## PS 18:0_20:3

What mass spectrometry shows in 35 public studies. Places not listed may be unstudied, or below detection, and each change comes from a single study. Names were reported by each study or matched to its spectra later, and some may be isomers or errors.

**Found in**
  liver (Mus musculus): 6 studies
  MIA PaCa-2 cells (Homo sapiens): 2 studies
  Hep3B cells (Homo sapiens): 2 studies
  brain (Mus musculus): 2 studies
  ear skin (Mus musculus): 2 studies
  basal ganglia (Mus musculus): 2 studies
  cerebellum (Mus musculus): 2 studies
  cerebral cortex (Mus musculus): 2 studies
  hippocampus (Mus musculus): 2 studies
  hypothalamus (Mus musculus): 2 studies
  medulla (Mus musculus): 2 studies
  midbrain (Mus musculus): 2 studies
  olfactory bulb (Mus musculus): 2 studies
  pons (Mus musculus): 2 studies
  thalamus (Mus musculus): 2 studies
  1771 cells (Canis lupus familiaris): 1 study
  17CM98 cells (Canis lupus familiaris): 1 study
  Abram cells (Canis lupus familiaris): 1 study
  Angus cells (Canis lupus familiaris): 1 study
  Bliley cells (Canis lupus familiaris): 1 study
  C2 cells (Canis lupus familiaris): 1 study
  CML10C2 cells (Canis lupus familiaris): 1 study
  CML6M cells (Canis lupus familiaris): 1 study
  CMT12 cells (Canis lupus familiaris): 1 study
  CMT27 cells (Canis lupus familiaris): 1 study
  CTAC cells (Canis lupus familiaris): 1 study
  Cindy-HSA cells (Canis lupus familiaris): 1 study
  D17 cells (Canis lupus familiaris): 1 study
  DH82 cells (Canis lupus familiaris): 1 study
  Den-HSA cells (Canis lupus familiaris): 1 study
  Gracie cells (Canis lupus familiaris): 1 study
  HMPOS cells (Canis lupus familiaris): 1 study
  Jones cells (Canis lupus familiaris): 1 study
  Kinsey cells (Canis lupus familiaris): 1 study
  McKinley cells (Canis lupus familiaris): 1 study
  Moresco cells (Canis lupus familiaris): 1 study
  Nike cells (Canis lupus familiaris): 1 study
  OS24 cells (Canis lupus familiaris): 1 study
  OSA8 cells (Canis lupus familiaris): 1 study
  PARKS cells (Canis lupus familiaris): 1 study
  SB cells (Canis lupus familiaris): 1 study
  STSA-1 cells (Canis lupus familiaris): 1 study
  Tyler1 cells (Canis lupus familiaris): 1 study
  Tyler2 cells (Canis lupus familiaris): 1 study
  Yamane cells (Canis lupus familiaris): 1 study
  whole body (Haemonchus contortus): 1 study
  HEK293 cells (Homo sapiens): 1 study
  tongue (Homo sapiens): 1 study
  A375 cells (Homo sapiens): 1 study
  A549 cells (Homo sapiens): 1 study
  A549 cells (Homo sapiens with Rickettsia parkeri): 1 study
  aortic valve (Homo sapiens): 1 study
  U2OS cells (Homo sapiens): 1 study
  PANC-1 cells (Homo sapiens): 1 study
  blood (Homo sapiens): 1 study
  RCC4 cells (Homo sapiens): 1 study
  dorsolateral prefrontal cortex (Homo sapiens): 1 study
  white adipose tissue (Homo sapiens): 1 study
  blood serum (Macaca fascicularis): 1 study
  hepatic portal vein serum (Macaca fascicularis): 1 study
  heart (Mus musculus): 1 study
  C2C12 cells (Mus musculus): 1 study
  adrenal gland (Mus musculus): 1 study
  brown adipose tissue (Mus musculus): 1 study
  eye (Mus musculus): 1 study
  kidney (Mus musculus): 1 study
  small intestine (Mus musculus): 1 study
  testis (Mus musculus): 1 study
  white adipose tissue (Mus musculus): 1 study
  retina (Mus musculus): 1 study
  lung airways (Mus musculus): 1 study
  lung (Mus musculus): 1 study
  lung (Mus musculus with Mycobacterium tuberculosis): 1 study
  adipose tissue (Mus musculus): 1 study
  liver tumor (Mus musculus): 1 study
  CD8+ T cells (Mus musculus): 1 study
  bone marrow-derived macrophages (Mus musculus): 1 study
  kidney (Rattus norvegicus): 1 study
  lung (Rattus norvegicus): 1 study
  liver (Rattus norvegicus): 1 study

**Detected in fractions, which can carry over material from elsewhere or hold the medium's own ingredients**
  skeletal muscle, mitochondria (Mus musculus): 1 study

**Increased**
  ranolazine vs no ranolazine, in vemurafenib-resistant cells, in human A375 melanoma cells: 1.7-fold (n=4)
  Fads2 knockout vs wild type, in testis of 8-10 week old male C57BL/6J mice: 3-fold (n=3)

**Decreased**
  Fads2 knockout vs wild type, in adrenal gland of 8-10 week old male C57BL/6J mice: 5.3-fold (n=3)
  calcific vs mildly diseased section, in tricuspid aortic valve tissue from female patients with fibro-calcific aortic valve disease: 1.6-fold (n=6)
  Fads2 knockout vs wild type, in brain of 8-10 week old male C57BL/6J mice: 3.3-fold (n=3)
  Fads2 knockout vs wild type, in brown adipose tissue of 8-10 week old male C57BL/6J mice: 9.3-fold (n=3)
  16 weeks vs 3 weeks old, in cerebellum of male and female C57BL/6NCrl mice: 2-fold (n=16)
  Fads2 knockout vs wild type, in ear skin of 8-10 week old male C57BL/6J mice: 7.4-fold (n=3)
  Fads2 knockout vs wild type, in eye of 8-10 week old male C57BL/6J mice: 5.9-fold (n=3)
  oleic acid (24 h) vs basal medium, in wild-type PNPLA3 cells, in human Hep3B cells expressing wild-type PNPLA3: 1.7-fold (n=12)
  Fads2 knockout vs wild type, in kidney of 8-10 week old male C57BL/6J mice: 4.1-fold (n=3)
  Fads2 knockout vs wild type, in liver of 8-10 week old male C57BL/6J mice: 2.7-fold (n=3)
  gemcitabine-resistant vs control, in human MiaPaCa2 pancreatic cancer cells: 1.5-fold (n=3)
  Fads2 knockout vs wild type, in small intestine of 8-10 week old male C57BL/6J mice: 12-fold (n=3)
  Fads2 knockout vs wild type, in white adipose tissue of 8-10 week old male C57BL/6J mice: 6.2-fold (n=3)